Chlamydomonas reinhardtii CHLRE_50g761447v5 SAM-dependent MTase RsmB/NOP-type domain-containing protein

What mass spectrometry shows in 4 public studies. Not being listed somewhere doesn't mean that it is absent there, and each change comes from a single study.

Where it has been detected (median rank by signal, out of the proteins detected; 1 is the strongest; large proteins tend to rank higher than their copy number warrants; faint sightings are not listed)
cultured cells: #2900 of 7400 (2 studies, 2300 to 3600)

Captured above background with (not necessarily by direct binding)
HA-tagged uL5 pull-down (chloramphenicol) vs untagged control pull-down, in anti-HA pull-downs from Chlamydomonas reinhardtii cells: 7.4-fold (n=3)
HA-tagged uS3 pull-down (chloramphenicol) vs wild-type untagged control pull-down, in anti-HA pull-downs from Chlamydomonas reinhardtii cells: quantified only in uS3 chloramphenicol (n=3)
uL5c-HA pull-down vs untagged control, both after 15 min at 40 °C, in anti-HA pull-downs of plastid ribosomes (uL5c-HA) from Chlamydomonas reinhardtii CC-1690 cells vs anti-HA pull-downs from Chlamydomonas reinhardtii CC-1690 cells without HA-tagged protein: quantified only in L5-HA 15 min heat (n=3)
uL5c-HA pull-down vs untagged control, both after 180 min at 40 °C, in anti-HA pull-downs of plastid ribosomes (uL5c-HA) from Chlamydomonas reinhardtii CC-1690 cells vs anti-HA pull-downs from Chlamydomonas reinhardtii CC-1690 cells without HA-tagged protein: quantified only in L5-HA 180 min heat (n=3)